**HIS7 (Imidazole glycerol phosphate synthase hisHF), Saccharomyces cerevisiae**

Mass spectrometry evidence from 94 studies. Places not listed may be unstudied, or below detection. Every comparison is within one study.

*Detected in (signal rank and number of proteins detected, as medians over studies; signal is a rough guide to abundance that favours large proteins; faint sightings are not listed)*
- cultured cells; #500 of 2900 (88 studies, middle half 370 to 660)
- meiotic cells; #820 of 2600 (1 study)
- colonies; #900 of 2500 (1 study)

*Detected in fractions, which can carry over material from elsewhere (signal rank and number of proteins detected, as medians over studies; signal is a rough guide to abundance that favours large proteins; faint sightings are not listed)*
- cultured cells, cytosol; #330 of 2600 (1 study)
- cultured cells, soluble fraction; #350 of 2200 (4 studies, 250 to 480)
- cultured cells, 12,000 g pellet; #1100 of 3600 (1 study)

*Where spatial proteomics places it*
- cytosol; yeast cells

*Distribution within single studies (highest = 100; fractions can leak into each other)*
- fractions of cultured cells: whole 100, crude membranes 11, ER membranes, Rtn1 immunoisolation 11, carbonate-washed membranes 8
- fractions of cultured cells: cytosol 100, 3,000 g pellet 24, 12,000 g pellet 20, 1,000 g pellet 19, down to 78,000 g pellet 5

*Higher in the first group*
- Saccharomyces cerevisiae chemostat cultures at dilution rate 0.2 per hour; nitrogen limitation (C/N 50) vs carbon limitation: 2.2x (n=2)
- Saccharomyces cerevisiae chemostat cultures at dilution rate 0.2 per hour; nitrogen limitation (C/N 115) vs carbon limitation: 2.4x (n=2)
- ymr1∆ inp53∆ mutant Saccharomyces cerevisiae cells; tryptophan-lacking vs tryptophan-containing medium, both in hydroxyurea: 1.7x (n=3)
- Saccharomyces cerevisiae cells; Hsf1 depletion with Msn2/Msn4 deletion vs wild type, at 37 °C for 60 min: 4.4x (n=3)
- Saccharomyces cerevisiae anchor-away strain cells; 42 °C for 30 min vs 25 °C, Hsf1-depleted Msn2/4-deleted cells: 1.6x (n=3)
- Saccharomyces cerevisiae anchor-away strain cells; Hsf1 depletion with Msn2/Msn4 deletion vs control strain, at 42 °C for 30 min: 1.5x (n=3)
- Saccharomyces cerevisiae W303-derived yeast cells; pho81 deletion vs wild type, both under phosphate starvation: 1.6x (n=3)
- Saccharomyces cerevisiae W303-derived yeast cells; atg13 pho81 double deletion vs wild type, both under phosphate starvation: 1.6x (n=3)
- clarified lysate of Saccharomyces cerevisiae BY4742 cells from log-phase culture; desiccated and rehydrated soluble fraction vs total lysate: 1.9x (n=3)
- mitochondria isolated from Saccharomyces cerevisiae YPH499 cells; 37 °C vs 23 °C in wild type: 1.6x (n=4)

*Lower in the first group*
- wild-type Saccharomyces cerevisiae cells grown in SCD medium; tunicamycin (4 h) vs untreated: 1.6x (n=4)
- sucrose gradient fractions of formaldehyde-crosslinked cytoplasmic extracts from Saccharomyces cerevisiae BY4741 cells; 0.45 mM H2O2 (15 min) vs untreated, monosome fraction: 3.2x (n=4)
- sucrose gradient fractions of formaldehyde-crosslinked cytoplasmic extracts from Saccharomyces cerevisiae BY4741 cells; 10 mM 3-AT (15 min) vs untreated, monosome fraction: 2.1x (n=4)

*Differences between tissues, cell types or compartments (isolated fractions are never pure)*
- Saccharomyces cerevisiae cells expressing Elo3 bait grown in SCD complete medium; Elo3-isolated ER membranes vs whole cell lysate: 8.7x lower (n=3)
- Saccharomyces cerevisiae cells expressing Rtn1 bait grown in SCD complete medium; Rtn1-isolated ER membranes vs whole cell lysate: 8.7x lower (n=3)

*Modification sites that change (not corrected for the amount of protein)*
- S351 phosphorylation (P33734): Saccharomyces cerevisiae cells grown in SD medium; 8 days of starvation vs exponential growth, both untreated: quantified only in day 8 untreated (n=3)